**Dmel\CG3663 (Isochorismatase domain-containing protein 1), Drosophila melanogaster**

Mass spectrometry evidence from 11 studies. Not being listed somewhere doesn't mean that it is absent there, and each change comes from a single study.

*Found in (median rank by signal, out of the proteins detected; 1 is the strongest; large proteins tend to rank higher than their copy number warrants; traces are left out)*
prepupa | no. 1100 of 6900 (1 study)
larva | no. 1300 of 5100 (2 studies, 810 to 1800)
S2R+ cells | no. 1300 of 4200 (1 study)
midgut | no. 1100 of 2400 (1 study)
head | no. 1600 of 5300 (3 studies, 1000 to 3000)

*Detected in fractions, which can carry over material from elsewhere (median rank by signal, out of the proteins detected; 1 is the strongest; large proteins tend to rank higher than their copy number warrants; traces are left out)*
S2 cells, lipid droplets | no. 1100 of 4100 (1 study)
L2-4 cells, membranes | no. 1100 of 3900 (1 study)

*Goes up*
P. entomophila infection (6 h) vs uninfected — dissected guts of adult male Drosophila melanogaster — 2.4× (n=5)
P. entomophila infection (16 h) vs uninfected — dissected guts of adult male Drosophila melanogaster — 2.8× (n=5)
P. entomophila infection (16 h) vs uninfected — dissected guts of adult female Drosophila melanogaster — 2.4× (n=5)

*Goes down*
salm knockdown vs wild type — indirect flight muscles of adult Drosophila melanogaster — 1.6× (n=2)

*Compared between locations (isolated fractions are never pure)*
jump muscle vs flight muscle — Drosophila melanogaster — 2× lower (n=2)